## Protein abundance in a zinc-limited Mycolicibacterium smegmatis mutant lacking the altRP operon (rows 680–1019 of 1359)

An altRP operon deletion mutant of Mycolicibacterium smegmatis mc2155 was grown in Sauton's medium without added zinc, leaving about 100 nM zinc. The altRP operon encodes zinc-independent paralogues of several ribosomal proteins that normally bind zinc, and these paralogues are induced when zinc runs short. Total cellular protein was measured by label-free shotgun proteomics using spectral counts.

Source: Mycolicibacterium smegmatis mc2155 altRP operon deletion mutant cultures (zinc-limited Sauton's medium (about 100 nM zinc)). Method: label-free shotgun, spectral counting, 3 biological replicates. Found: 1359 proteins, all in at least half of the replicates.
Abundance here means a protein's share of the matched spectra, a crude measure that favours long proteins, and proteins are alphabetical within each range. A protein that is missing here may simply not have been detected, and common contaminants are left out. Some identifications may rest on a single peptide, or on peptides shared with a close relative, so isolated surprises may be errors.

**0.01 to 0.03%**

| gene or accession | protein name |
| --- | --- |
| aac | Aminoglycoside 2'-N-acetyltransferase |
| acpS | Holo-[acyl-carrier-protein] synthase |
| adhc1 | NADP-dependent alcohol dehydrogenase C 1 |
| alr | Alanine racemase |
| argD | Acetylornithine aminotransferase |
| bfrB | Ferritin BfrB |
| bioD | ATP-dependent dethiobiotin synthetase BioD |
| bphI-2 | 4-hydroxy-2-oxovalerate aldolase 2 |
| clgR | Transcriptional regulator ClgR |
| coaX | Type III pantothenate kinase |
| dacB | Carboxypeptidase DacB |
| dcd | dCTP deaminase, dUMP-forming |
| ddl | D-alanine--D-alanine ligase |
| derI2 | D-erythrulose-4-phosphate isomerase 2 |
| dxr | 1-deoxy-D-xylulose 5-phosphate reductoisomerase |
| egtC | Gamma-glutamyl-hercynylcysteine sulfoxide hydrolase |
| era | GTPase Era |
| gatB | Aspartyl/glutamyl-tRNA(Asn/Gln) amidotransferase subunit B |
| gatC | Aspartyl/glutamyl-tRNA(Asn/Gln) amidotransferase subunit C |
| gcvH | Glycine cleavage system H protein |
| gyrB | DNA gyrase subunit B |
| hemL | Glutamate-1-semialdehyde 2,1-aminomutase |
| hisF | Imidazole glycerol phosphate synthase subunit HisF |
| inhA | Enoyl-[acyl-carrier-protein] reductase [NADH] |
| ispE | 4-diphosphocytidyl-2-C-methyl-D-erythritol kinase |
| lexA | LexA repressor |
| lipB | Octanoyltransferase |
| mazG | Nucleoside triphosphate pyrophosphohydrolase |
| mca | Mycothiol S-conjugate amidase |
| menG | Demethylmenaquinone methyltransferase |
| mmpL3 | Trehalose monomycolate exporter MmpL3 |
| MSMEG_0029 | Anthranilate synthase component 2 |
| MSMEG_0050 | Cell wall synthesis protein Wag31 |
| MSMEG_0053 | CobQ/CobB/MinD/ParA nucleotide binding domain-containing protein |
| MSMEG_0058 | Secretion protein EspD |
| MSMEG_0069 | Translation initiation factor IF-2 protein |
| MSMEG_0081 | DNA-binding protein |
| MSMEG_0089 | Chromosome condensation protein |
| MSMEG_0093 | Putative S-adenosyl-L-methionine-dependent methyltransferase MSMEG_0093 |
| MSMEG_0146 | Mosc domain protein |
| MSMEG_0166 | GntR-family protein transcriptional regulator |
| MSMEG_0231 | Thiamine-binding protein domain-containing protein |
| MSMEG_0247 | Secreted peptidase |
| MSMEG_0251 | NYN domain-containing protein |
| MSMEG_0356 | Acetyltransferase |
| MSMEG_0366 | Uncharacterized protein |
| MSMEG_0373 | 3-ketoacyl-CoA thiolase |
| MSMEG_0415 | NADH-fmn oxidoreductase |
| MSMEG_0451 | Oxidoreductase, FAD-linked |
| MSMEG_0464 | pyridoxal kinase |
| MSMEG_0480 | Transcriptional regulator, GntR family protein |
| MSMEG_0632 | Uncharacterized protein |
| MSMEG_0635 | Conserved exported protein |
| MSMEG_0636 | SnoaL-like domain-containing protein |
| MSMEG_0645 | Beta-1,3-glucanase |
| MSMEG_0702 | Monooxygenase |
| MSMEG_0771 | Oxidoreductase YqjQ |
| MSMEG_0795 | ABC transporter ATP-binding protein |
| MSMEG_0823 | Septum formation-related domain-containing protein |
| MSMEG_0824 | KANL3/Tex30 alpha/beta hydrolase-like domain-containing protein |
| MSMEG_0833 | Fis family transcriptional regulator |
| MSMEG_0862 | Molybdopterin molybdenumtransferase |
| MSMEG_0882 | Uncharacterized protein |
| MSMEG_0884 | Glyoxalase family protein |
| MSMEG_0901 | DUF779 domain-containing protein |
| MSMEG_0909 | Acyl-ACP thioesterase superfamily protein |
| MSMEG_0930 | Serine 3-dehydrogenase |
| MSMEG_0970 | Phosphoglycerate mutase family protein |
| MSMEG_0971 | Thioredoxin domain-containing protein |
| MSMEG_0976 | Uncharacterized protein |
| MSMEG_1030 | Monooxygenase |
| MSMEG_1048 | Probable enoyl-CoA hydratase EchA17 |
| MSMEG_1060 | Lsr2 protein |
| MSMEG_1128 | Uncharacterized protein |
| MSMEG_1130 | Uncharacterized protein |
| MSMEG_1151 | DNA-binding protein |
| MSMEG_1183 |  |
| MSMEG_1191 | DUF5652 domain-containing protein |
| MSMEG_1193 | TROVE domain protein |
| MSMEG_1194 | Uncharacterized protein |
| MSMEG_1273 | DUF732 domain-containing protein |
| MSMEG_1305 | TetR family protein regulatory protein |
| MSMEG_1340 | UPF0336 protein MSMEG_1340 |
| MSMEG_1403 | Cutinase superfamily protein |
| MSMEG_1416 | Pyridine nucleotide-disulphide oxidoreductase |
| MSMEG_1417 | Glyoxalase family protein |
| MSMEG_1502 | ABC transporter, ATP-binding protein |
| MSMEG_1516 | Thioredoxin reductase |
| MSMEG_1526 | Cutinase |
| MSMEG_1548 | Propanediol utilization: dehydratase, medium subunit |
| MSMEG_1662 | Taurine-pyruvate aminotransferase |
| MSMEG_1669 |  |
| MSMEG_1675 | Pyrimidine-nucleoside phosphorylase |
| MSMEG_1680 | Fimbrial assembly protein FimA |
| MSMEG_1749 | Monooxygenase |
| MSMEG_1751 | Norsolorinic acid reductase |
| MSMEG_1755 | Anti-sigm factor, ChrR |
| MSMEG_1770 | CsbD-like domain-containing protein |
| MSMEG_1824 | Transcriptional regulator, LytR family protein |
| MSMEG_1852 |  |
| MSMEG_1869 | Uncharacterized protein |
| MSMEG_1873 | Thymidylate kinase |
| MSMEG_1884 | Uncharacterized protein |
| MSMEG_1940 | Hydrolase, alpha/beta fold family protein |
| MSMEG_1957 | Hydrolase |
| MSMEG_2016 |  |
| MSMEG_2017 | Transcriptional regulator, MerR family protein |
| MSMEG_2073 | CAIB/BAIF family protein |
| MSMEG_2081 | Acyl-CoA dehydrogenase |
| MSMEG_2122 | Dihydroxyacetone kinase, L subunit |
| MSMEG_2142 | Gp36 protein |
| MSMEG_2164 | Transcriptional regulator, putative |
| MSMEG_2175 | Nitrilotriacetate monooxygenase component A |
| MSMEG_2176 | Peptidyl-tRNA hydrolase |
| MSMEG_2205 | Acyl-CoA dehydrogenase |
| MSMEG_2206 |  |
| MSMEG_2359 | Methionine synthase, vitamin-B12 independent |
| MSMEG_2365 |  |
| MSMEG_2415 | Hemerythrin HHE cation binding region |
| MSMEG_2424 |  |
| MSMEG_2441 |  |
| MSMEG_2450 | Adenosylmethionine--8-amino-7-oxononanoate transaminase |
| MSMEG_2571 | Cupin 2, conserved barrel |
| MSMEG_2580 |  |
| MSMEG_2616 |  |
| MSMEG_2618 |  |
| MSMEG_2623 | Tat (Twin-arginine translocation) pathway signal sequence domain protein |
| MSMEG_2666 | Multimeric flavodoxin WrbA |
| MSMEG_2669 | Hydrolase |
| MSMEG_2687 | Carveol dehydrogenase |
| MSMEG_2700 | DUF3046 domain-containing protein |
| MSMEG_2733 | Uncharacterized protein |
| MSMEG_2739 | LGFP repeat protein |
| MSMEG_2752 |  |
| MSMEG_2763 | dUTPase |
| MSMEG_2779 | DUF3000 domain-containing protein |
| MSMEG_2792 | Clp amino terminal domain protein |
| MSMEG_2897 | CASTOR ACT domain-containing protein |
| MSMEG_2920 | Aldo/keto reductase |
| MSMEG_2942 | Glyoxalase/bleomycin resistance protein/dioxygenase superfamily protein |
| MSMEG_3028 |  |
| MSMEG_3031 |  |
| MSMEG_3045 | Integral membrane protein |
| MSMEG_3065 |  |
| MSMEG_3066 |  |
| MSMEG_3067 |  |
| MSMEG_3079 | Nucleotide-binding protein MSMEG_3079/MSMEI_3001 |
| MSMEG_3100 |  |
| MSMEG_3103 |  |
| MSMEG_3111 | Extracellular solute-binding protein, family protein 1 |
| MSMEG_3122 |  |
| MSMEG_3125 | Cysteine desulfurase |
| MSMEG_3148 | DUF58 domain-containing protein |
| MSMEG_3170 | Conserved domain protein |
| MSMEG_3215 | ABC-type molybdenum transport system, ATPase component/photorepair protein PhrA |
| MSMEG_3237 | ABC-type polar-amino-acid transporter |
| MSMEG_3240 | DNA-binding response regulator, LuxR family protein |
| MSMEG_3244 | Uncharacterized protein |
| MSMEG_3246 | Transcriptional regulatory protein PdtaR |
| MSMEG_3394 | Cupin domain protein |
| MSMEG_3434 | Peptidyl-prolyl cis-trans isomerase |
| MSMEG_3437 | Esterase family protein |
| MSMEG_3442 | Cyclohexadienyl dehydratase |
| MSMEG_3443 | Uncharacterized protein |
| MSMEG_3447 | Two-component system response regulator |
| MSMEG_3450 |  |
| MSMEG_3455 |  |
| MSMEG_3495 | MmpS5 protein |
| MSMEG_3564 |  |
| MSMEG_3646 | Transcriptional regulator, MerR family protein |
| MSMEG_3667 | Carboxylic ester hydrolase |
| MSMEG_3674 | PASTA domain-containing protein |
| MSMEG_3684 | Nuclear transport factor 2 (NTF2) domain family protein |
| MSMEG_3764 | UPF0434 protein MSMEG_3764 |
| MSMEG_3775 |  |
| MSMEG_3776 |  |
| MSMEG_3822 | Regulatory protein GntR, HTH |
| MSMEG_3829 | Esterase |
| MSMEG_3872 | Precorrin-8X methylmutase |
| MSMEG_3875 |  |
| MSMEG_3904 | LppK protein |
| MSMEG_3980 | Transcriptional regulator, GntR family protein |
| MSMEG_4032 | Zinc-binding alcohol dehydrogenase |
| MSMEG_4165 | [NAD+] benzaldehyde dehydrogenase |
| MSMEG_4180 |  |
| MSMEG_4183 | Phosphoglycolate phosphatase, chromosomal |
| MSMEG_4221 | Purine nucleoside phosphorylase |
| MSMEG_4231 |  |
| MSMEG_4262 | Cytochrome bc1 complex Rieske iron-sulfur subunit |
| MSMEG_4268 | cytochrome-c oxidase |
| MSMEG_4275 |  |
| MSMEG_4282 | Uncharacterized protein |
| MSMEG_4298 |  |
| MSMEG_4304 | Regulatory protein |
| MSMEG_4307 | GTP cyclohydrolase 1 type 2 homolog |
| MSMEG_4308 | Tyrosine-protein kinase PtkA |
| MSMEG_4309 | protein-tyrosine-phosphatase |
| MSMEG_4320 | Alkyl hydroperoxide reductase E |
| MSMEG_4340 | NAD/mycothiol-dependent formaldehyde dehydrogenase |
| MSMEG_4361 | DUF1918 domain-containing protein |
| MSMEG_4385 | ABC transporter oligopeptide binding protein |
| MSMEG_4454 |  |
| MSMEG_4475 | LppP protein |
| MSMEG_4486 | Transcriptional regulator, ArsR family protein |
| MSMEG_4488 | Hydrolase, nudix family protein |
| MSMEG_4560 | Periplasmic binding protein |
| MSMEG_4633 | Peptidase S9, prolyl oligopeptidase |
| MSMEG_4647 | Carbohydrate kinase, PfkB, putative |
| MSMEG_4681 | DUF1542 domain-containing protein |
| MSMEG_4688 | Uncharacterized protein |
| MSMEG_4708 | Methyltransferase |
| MSMEG_4723 | Helicase HerA-like C-terminal domain-containing protein |
| MSMEG_4752 | DUF3618 domain-containing protein |
| MSMEG_4757 | Fatty acid synthase |
| MSMEG_4909 | Uncharacterized protein |
| MSMEG_4910 |  |
| MSMEG_4969 | Two-component system response regulator |
| MSMEG_4974 | Rrf2 family protein (Putative transcriptional regulator) |
| MSMEG_4977 | 3'(2'),5-bisphosphonucleoside 3'(2')-phosphohydrolase |
| MSMEG_5013 | DUF2510 domain-containing protein |
| MSMEG_5024 | T/U mismatch-specific DNA glycosylase |
| MSMEG_5037 | Oxidoreductase, FAD-binding |
| MSMEG_5053 | Putative oxidoreductase SadH |
| MSMEG_5061 | Bacterial extracellular solute-binding protein |
| MSMEG_5116 | DUF309 domain-containing protein |
| MSMEG_5132 |  |
| MSMEG_5150 | Putative pterin-4-alpha-carbinolamine dehydratase |
| MSMEG_5174 | HTH-type transcriptional regulator MSMEG_5174/MSMEI_5040 |
| MSMEG_5198 | Probable enoyl-CoA hydratase EchA17 |
| MSMEG_5209 | Hydrolase, alpha/beta fold family protein |
| MSMEG_5215 | Deazaflavin-dependent nitroreductase family protein |
| MSMEG_5236 | Dienelactone hydrolase family protein |
| MSMEG_5238 | DUF4245 domain-containing protein |
| MSMEG_5280 | Cysteine dioxygenase type I superfamily protein |
| MSMEG_5298 | Uncharacterized protein |
| MSMEG_5310 | SAM-dependent methyltransferase |
| MSMEG_5315 | N-acetylmuramoyl-L-alanine amidase |
| MSMEG_5355 | Uncharacterized protein |
| MSMEG_5375 | GntR-family protein transcriptional regulator |
| MSMEG_5401 | Polyketide cyclase / dehydrase and lipid transport |
| MSMEG_5414 | Septum formation initiator subfamily protein, putative |
| MSMEG_5470 | Molybdopterin molybdenumtransferase |
| MSMEG_5477 | 2-hydroxy-3-oxopropionate reductase |
| MSMEG_5505 | DUF1707 domain-containing protein |
| MSMEG_5513 | non-specific serine/threonine protein kinase |
| MSMEG_5520 | Luciferase-like domain-containing protein |
| MSMEG_5538 | [NADP+] succinate-semialdehyde dehydrogenase |
| MSMEG_5544 | Oxidoreductase, short chain dehydrogenase/reductase family protein |
| MSMEG_5592 | Luciferase-like domain-containing protein |
| MSMEG_5611 | Spore protein |
| MSMEG_5612 | Amino-acid acetyltransferase |
| MSMEG_5676 | citrate synthase (unknown stereospecificity) |
| MSMEG_5684 |  |
| MSMEG_5691 | DUF3027 domain-containing protein |
| MSMEG_5701 |  |
| MSMEG_5702 | Molybdenum cofactor synthesis domain protein |
| MSMEG_5715 | Luciferase-like domain-containing protein |
| MSMEG_5733 | Universal stress protein family protein |
| MSMEG_5736 | Cyclase/dehydrase |
| MSMEG_5778 | Alcohol dehydrogenase, zinc-binding |
| MSMEG_5797 | DUF3073 domain-containing protein |
| MSMEG_5798 |  |
| MSMEG_5827 | Glyoxalase family protein |
| MSMEG_5831 |  |
| MSMEG_5885 | Short chain dehydrogenase |
| MSMEG_5890 | Uncharacterized protein |
| MSMEG_5893 | Mammalian cell entry protein |
| MSMEG_5897 | Virulence factor mce family protein |
| MSMEG_5903 | Oxidoreductase, short chain dehydrogenase/reductase family protein |
| MSMEG_5924 | Lipoprotein LpqN |
| MSMEG_6008 | Acetyl-CoA acetyltransferase |
| MSMEG_6020 | D-xylose-binding periplasmic protein |
| MSMEG_6029 | Serine aminopeptidase S33 domain-containing protein |
| MSMEG_6044 | HTH-type transcriptional regulator MSMEG_6044/MSMEI_5883 |
| MSMEG_6046 | Cation ABC transporter, ATP-binding protein, putative |
| MSMEG_6048 | Cobalamin synthesis protein/P47K |
| MSMEG_6052 | ABC transport protein, ATP-binding subunit |
| MSMEG_6098 | Chalcone/stilbene synthase family protein |
| MSMEG_6099 | Probable conserved transmembrane protein rich in alanine |
| MSMEG_6101 |  |
| MSMEG_6103 |  |
| MSMEG_6112 | Hydrolase |
| MSMEG_6158 | Uncharacterized protein |
| MSMEG_6182 | Transmembrane protein |
| MSMEG_6191 | Translation initiation inhibitor |
| MSMEG_6192 | DUF4177 domain-containing protein |
| MSMEG_6201 |  |
| MSMEG_6209 | Uncharacterized protein |
| MSMEG_6212 | Hemerythrin HHE cation binding domain subfamily protein, putative |
| MSMEG_6219 | ATPase family protein associated with various cellular activities (AAA) |
| MSMEG_6227 | Transcriptional regulator, PadR family protein |
| MSMEG_6242 | Methanol:N,N-dimethyl-4-nitrosoaniline oxidoreductase |
| MSMEG_6251 | PknH-like extracellular domain-containing protein |
| MSMEG_6319 | Penicillin-binding protein, transpeptidase |
| MSMEG_6329 | Glycolipid-binding family protein |
| MSMEG_6392 | Polyketide synthase |
| MSMEG_6399 | Antigen 85-C |
| MSMEG_6402 | Decaprenylphosphoryl-5-phosphoribose phosphatase |
| MSMEG_6416 | Phosphoglycerate mutase family protein |
| MSMEG_6425 | Rhodanese-like domain protein |
| MSMEG_6438 | Histone-like protein Hns |
| MSMEG_6457 | Oxidoreductase molybdopterin binding domain, putative |
| MSMEG_6476 | Large secreted protein |
| MSMEG_6569 | Secreted protein |
| MSMEG_6601 | Protein kinase |
| MSMEG_6602 | Oxidoreductase |
| MSMEG_6741 | Antar domain protein |
| MSMEG_6752 | Glucanase |
| MSMEG_6754 | MaoC like domain protein |
| MSMEG_6757 | Glycerol operon regulatory protein |
| MSMEG_6759 |  |
| MSMEG_6784 | Beta-lactamase |
| MSMEG_6800 | Phosphoribulokinase/uridine kinase |
| MSMEG_6848 | Oxidoreductase |
| MSMEG_6886 | Transcriptional regulator |
| MSMEG_6903 | Transcriptional regulator, PadR family protein |
| MSMEG_6916 | Short chain dehydrogenase |
| MSMEG_6945 |  |
| mspD | Porin MspD |
| mutT1 | 8-oxo-(d)GTP phosphatase |
| otsA | Trehalose-6-phosphate synthase |
| pat | Aromatic amino acid aminotransferase |
| pbpA | Peptidoglycan D,D-transpeptidase PbpA |
| pE | Acyltransferase PE |
| pup | Prokaryotic ubiquitin-like protein Pup |
| purC | Phosphoribosylaminoimidazole-succinocarboxamide synthase |
| pyrB | Aspartate carbamoyltransferase catalytic subunit |
| recC | RecBCD enzyme subunit RecC |
| rimM | Ribosome maturation factor RimM |
| rlmN | Probable dual-specificity RNA methyltransferase RlmN |
| rplP | Large ribosomal subunit protein uL16 |
| rpoB | DNA-directed RNA polymerase subunit beta |
| rpoC | DNA-directed RNA polymerase subunit beta' |
| rsmH | Ribosomal RNA small subunit methyltransferase H |
| sepF | Cell division protein SepF |
| serS | Serine--tRNA ligase |
| tal | Transaldolase |
| thrC | Threonine synthase |
| trpD | Anthranilate phosphoribosyltransferase |
| ureA | Urease subunit gamma |